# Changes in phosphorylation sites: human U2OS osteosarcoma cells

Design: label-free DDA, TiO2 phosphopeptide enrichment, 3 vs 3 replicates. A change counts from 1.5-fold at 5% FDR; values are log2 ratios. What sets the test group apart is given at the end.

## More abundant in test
gene_name	residue	protein_id	log2_fold_change	same_direction_in
PLEC	S4374	Q15149	+5.1	3/3
MDC1	T659	Q14676	+4.8	3/3
DDX47	S14	Q9H0S4	+4.7	3/3
GINS2	S182	Q9Y248	+4.4	3/3
SF3B2	S289	Q13435	+4.3	3/3
RALY	T286	Q9UKM9	+4.2	3/3
RBBP7	S3	Q16576	+3.9	3/3
TP53BP1	S834	Q12888	+3.9	3/3
PRKDC	S3205	P78527	+3.8	3/3
FKBP4	S451	Q02790	+3.8	3/3
SMC1A	S966	Q14683	+3.8	3/3
TP53BP1	T855	Q12888	+3.6	3/3
RFC1	S190	P35251	+3.6	3/3
MDC1	S513	Q14676	+3.5	3/3
TP53BP1	S1759	Q12888	+3.4	2/2
EIF4EBP1	S112	Q13541	+3.4	3/3
NBN	S343	O60934	+3.4	3/3
OGFR	S420	Q9NZT2	+3.4	3/3
HMGA1	S9	P17096	+3.3	3/3
CBX3	S176	Q13185	+3.3	3/3
HMGA1	S44	P17096	+3.2	3/3
ENSA	S2	O43768	+3.1	3/3
PMS2	S603	P54278	+3.0	3/3
SMARCAD1	S79	Q9H4L7	+2.9	3/3
TCOF1	S1410	Q13428	+2.9	3/3
PAFAH1B2	S2	P68402	+2.8	3/3
MCM6	S13	Q14566	+2.8	3/3
MAGEA4	S89	P43358	+2.8	3/3
WDHD1	S367	O75717	+2.7	3/3
UTP14A	S453	Q9BVJ6	+2.7	3/3
DHX9	S321	Q08211	+2.7	3/3
RAD51AP1	S120	Q96B01	+2.7	3/3
MCM6	S762	Q14566	+2.6	3/3
HTATSF1	S481	O43719	+2.6	2/2
ACBD5	S196	Q5T8D3	+2.6	2/2
EIF4EBP1	S94	Q13541	+2.5	3/3
PRKDC	S2612	P78527	+2.4	3/3
MAPK14	S2	Q16539	+2.4	3/3
TP53BP1	S1068	Q12888	+2.4	3/3
RALY	S295	Q9UKM9	+2.3	3/3
SETX	S956	Q7Z333	+2.3	3/3
SMARCC2	S306	Q8TAQ2	+2.3	3/3
ARID1A	S1184	O14497	+2.2	3/3
MAP7D1	S70	Q3KQU3	+2.1	3/3
SMARCAD1	S152	Q9H4L7	+2.1	3/3
SLC4A1AP	S658	Q9BWU0	+2.1	3/3
EIF3K	S217	Q9UBQ5	+2.0	3/3
NDRG2	S332	Q9UN36	+2.0	3/3
FTO	S260	Q9C0B1	+2.0	3/3
TP53BP1	T543	Q12888	+2.0	3/3
FTO	S256	Q9C0B1	+1.9	3/3
NELFE	S51	P18615	+1.9	3/3
MCM2	S170	P49736	+1.8	2/2
CHEK1	S296	O14757	+1.8	3/3
MAGEA4	S90	P43358	+1.8	3/3
MDC1	T301	Q14676	+1.8	3/3
CLSPN	S260	Q9HAW4	+1.7	3/3
BRCA1	S753	P38398	+1.7	2/2
SYMPK	S494	Q92797	+1.7	3/3
TRIM28	S501	Q13263	+1.7	3/3
UGP2	S13	Q16851	+1.7	3/3
UTP14A	S445	Q9BVJ6	+1.7	3/3
H1-1	S2	Q02539	+1.6	2/2
GTF2F2	S142	P13984	+1.6	3/3
TOPBP1	S888	Q92547	+1.6	3/3
DUS2	S488	Q9NX74	+1.6	3/3
BCLAF1	S183	Q9NYF8	+1.5	3/3
MDC1	S299	Q14676	+1.5	3/3
ZC3H18	S78	Q86VM9	+1.5	3/3
RANBP10	S365	Q6VN20	+1.5	3/3
TP53BP1	S831	Q12888	+1.5	3/3
TOP1	S10	P11387	+1.5	3/3
CWC25	S337	Q9NXE8	+1.5	3/3
CRAMP1	S1268	Q96RY5	+1.5	2/2
ATAD2	S1243	Q6PL18	+1.5	2/2
TP53BP1	T1214	Q12888	+1.5	3/3
ZMYM4	S162	Q5VZL5	+1.4	3/3
SMARCAD1	S146	Q9H4L7	+1.4	3/3
TRIM28	S473	Q13263	+1.4	3/3
ZNF639	S200	Q9UID6	+1.3	3/3
REPS1	S272	Q96D71	+1.3	3/3
MTUS1	S1264	Q9ULD2	+1.3	2/2
HUWE1	S1368	Q7Z6Z7	+1.3	3/3
SAFB2	S513	Q14151	+1.3	3/3
UBE4B	S88	O95155	+1.3	2/2
TP53BP1	S1317	Q12888	+1.3	3/3
RIF1	S1688	Q5UIP0	+1.3	3/3
CHAMP1	S286	Q96JM3	+1.3	3/3
PTPN2	S298	P17706	+1.3	3/3
TP53BP1	S1216	Q12888	+1.2	3/3
USP5	S779	P45974	+1.2	3/3
CPSF4	S202	O95639	+1.2	2/2
CCNH	S322	P51946	+1.2	3/3
H1-2	S2	P16403	+1.2	3/3
ZFC3H1	S352	O60293	+1.1	3/3
TP53BP1	S1219	Q12888	+1.1	3/3
GTF3C1	S1865	Q12789	+1.1	3/3
GTF3C1	S1868	Q12789	+1.1	3/3
SLX4IP	S130	Q5VYV7	+1.1	3/3
ANLN	S658	Q9NQW6	+1.1	3/3
PSMD4	S256	P55036	+1.1	3/3
CPSF1	S766	Q10570	+1.1	2/2
NCL	S619	P19338	+1.0	2/2
FLYWCH2	S21	Q96CP2	+1.0	3/3
FUNDC2	S151	Q9BWH2	+1.0	3/3
GART	S796	P22102	+0.9	3/3
DNMT1	S394	P26358	+0.9	3/3
ABLIM1	S677	O14639	+0.9	3/3
ALYREF	S239	Q86V81	+0.9	3/3
GIGYF2	S160	Q6Y7W6	+0.9	3/3
SCAF11	S608	Q99590	+0.9	3/3
HSPB1	S15	P04792	+0.9	3/3
TNKS1BP1	S836	Q9C0C2	+0.9	3/3
FUBP3	S569	Q96I24	+0.8	3/3
POLA1	S186	P09884	+0.8	3/3
AHNAK	S135	Q09666	+0.8	3/3
MKI67	T1764	P46013	+0.8	3/3
IARS1	S1047	P41252	+0.8	3/3
PSMF1	S153	Q92530	+0.8	3/3
VAPB	S158	O95292	+0.7	3/3
KMT2D	S4849	O14686	+0.7	3/3
MLF1	S34	P58340	+0.7	3/3
SRRM2	T1856	Q9UQ35	+0.7	3/3
BZW1	S411 and/or S413	Q7L1Q6	+0.7	3/3
PCM1	S93	Q15154	+0.7	3/3
MDC1	S1775	Q14676	+0.6	3/3
AHNAK	S5830	Q09666	+0.6	3/3
MAP1A	S612	P78559	+0.6	3/3
DDX47	S9	Q9H0S4	+0.6	3/3
PPP1R12A	S507	O14974	+0.6	3/3
AHNAK	S93	Q09666	+0.6	3/3

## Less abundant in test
gene_name	residue	protein_id	log2_fold_change	same_direction_in
G3BP1	T241	Q13283	-2.6	3/3
ZBTB21	S422	Q9ULJ3	-2.6	2/2
FANCD2	S1412	Q9BXW9	-2.5	3/3
CBX5	S92	P45973	-2.3	3/3
LMNA	T19	P02545	-2.3	2/2
ANLN	T194	Q9NQW6	-2.2	2/2
ANLN	S182	Q9NQW6	-2.2	2/2
HMGA1	T53	P17096	-2.2	3/3
TPX2	S486	Q9ULW0	-2.1	3/3
MAP3K20	S691	Q9NYL2	-2.1	3/3
TP53BP1	S630	Q12888	-2.0	3/3
JPT2	T76	Q9H910	-2.0	2/2
MCM4	S120	P33991	-2.0	3/3
HMGA1	S36	P17096	-2.0	3/3
TCOF1	T310	Q13428	-1.9	2/2
ANLN	T364	Q9NQW6	-1.8	3/3
TCOF1	S156	Q13428	-1.8	3/3
SMIM13	T48	P0DJ93	-1.8	2/2
CDCA3	S209	Q99618	-1.8	2/2
NUMA1	S1862	Q14980	-1.8	2/2
RANBP2	T19 and/or S21	P49792	-1.7	2/2
DAXX	S702	Q9UER7	-1.7	3/3
TP53BP1	S771	Q12888	-1.7	2/2
CDCA3	S199	Q99618	-1.7	2/2
VIM	S42	P08670	-1.7	3/3
INCENP	S275	Q9NQS7	-1.6	3/3
MTA2	T534	O94776	-1.6	3/3
CHTF18	S225	Q8WVB6	-1.6	3/3
VIM	S459	P08670	-1.5	3/3
FTSJ3	S688	Q8IY81	-1.5	3/3
RAD18	S103	Q9NS91	-1.5	3/3
AHNAK	S41	Q09666	-1.4	3/3
TP53BP1	S1101	Q12888	-1.4	3/3
AHCTF1	S1283	Q8WYP5	-1.4	3/3
ORC1	S287	Q13415	-1.3	3/3
NUCKS1	T179	Q9H1E3	-1.3	3/3
ELAVL1	S202	Q15717	-1.3	3/3
RIF1	S2196	Q5UIP0	-1.3	3/3
C2CD5	S295	Q86YS7	-1.3	3/3
BCL7C	S97	Q8WUZ0	-1.3	2/2
MASTL	S453	Q96GX5	-1.3	2/2
MECP2	S216	P51608	-1.2	3/3
PHC3	S315	Q8NDX5	-1.2	2/2
USP36	S464	Q9P275	-1.2	3/3
MDC1	S780	Q14676	-1.2	3/3
PHAX	S356	Q9H814	-1.2	2/2
DPF2	S142	Q92785	-1.1	2/2
RAD18	S99	Q9NS91	-1.1	3/3
EFHD2	S74	Q96C19	-1.1	3/3
POC5	S105	Q8NA72	-1.1	3/3
PHAX	T349 and/or S350 and/or T353	Q9H814	-1.1	3/3
H1-4	T18	P10412	-1.1	3/3
PALB2	S781	Q86YC2	-1.1	3/3
NUCKS1	S181	Q9H1E3	-1.0	3/3
NUMA1	S1834	Q14980	-1.0	3/3
TPR	S2048	P12270	-1.0	3/3
ATXN2L	S306	Q8WWM7	-1.0	2/2
POGZ	S333	Q7Z3K3	-1.0	3/3
TCF12	S79	Q99081	-1.0	2/2
PDS5A	T1208	Q29RF7	-1.0	3/3
GTF3C1	S1653	Q12789	-1.0	3/3
UTP11	S241	Q9Y3A2	-1.0	2/2
BCLAF1	T840	Q9NYF8	-1.0	2/2
DNTTIP2	S117	Q5QJE6	-1.0	3/3
NDE1	S282	Q9NXR1	-1.0	3/3
RNMT	T77	O43148	-0.9	3/3
ALYREF	S8	Q86V81	-0.9	3/3
U2SURP	S67	O15042	-0.9	3/3
COIL	T303	P38432	-0.9	3/3
TP53BP1	S1094	Q12888	-0.9	3/3
RBM7	S137	Q9Y580	-0.9	3/3
NONO	T450	Q15233	-0.9	3/3
MDC1	T455	Q14676	-0.9	3/3
SON	S1026	P18583	-0.9	3/3
UBAP2L	S416	Q14157	-0.9	3/3
MCM3AP	S538	O60318	-0.8	3/3
NCOR2	S1251	Q9Y618	-0.8	3/3
PLK1	T214	P53350	-0.8	3/3
MORC2	T733	Q9Y6X9	-0.8	3/3
CENPF	S3079	P49454	-0.8	3/3
PRRC2C	T2673	Q9Y520	-0.8	3/3
TAF12	T43	Q16514	-0.8	3/3
TCF20	S249	Q9UGU0	-0.8	3/3
MYC	S21	P01106	-0.8	3/3
TPD52	S176	P55327	-0.8	3/3
PHF14	T287	O94880	-0.8	3/3
MLF2	S238	Q15773	-0.8	2/2
MEF2D	S180	Q14814	-0.7	3/3
ZC3H11A	T321	O75152	-0.7	3/3
FANCM	S832	Q8IYD8	-0.7	3/3
MEPCE	S254	Q7L2J0	-0.7	3/3
NR2C2	S19	P49116	-0.7	3/3
ZNF609	S804	O15014	-0.7	3/3
NIFK	T223	Q9BYG3	-0.7	3/3
MSH6	S14	P52701	-0.7	3/3
NOPCHAP1	S178	Q8N5I9	-0.7	3/3
NCOR2	S1479	Q9Y618	-0.7	3/3
TPX2	S738	Q9ULW0	-0.6	3/3
TRIP12	S991	Q14669	-0.6	3/3
AMPD2	S136	Q01433	-0.6	3/3

The two groups: ionizing irradiation vs untreated, RNA-Bee lysis. Human U2OS osteosarcoma cells were irradiated or left untreated. Here proteins were recovered from the phenol–guanidine thiocyanate (RNA-Bee) lysate after removal of RNA and DNA, then precipitated and redissolved in urea. Phosphopeptides were enriched on titanium dioxide and quantified label-free. Ionizing radiation creates DNA double-strand breaks that activate the kinases ATM and DNA-PK and trigger a cell-cycle checkpoint. Radiation dose and time after irradiation are not stated.

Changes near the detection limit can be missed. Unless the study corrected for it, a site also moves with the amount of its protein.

The sites that rise include known damage-response sites such as SMC1A S966, nibrin S343, TP53BP1 S1759 and T855, and MDC1 T659, along with the DNA-PK catalytic subunit S3205. Sites on proteins that act in mitosis, including anillin, TPX2, INCENP, CDCA3 and NuMA, are lower after irradiation. This is consistent with cells being held back from mitosis.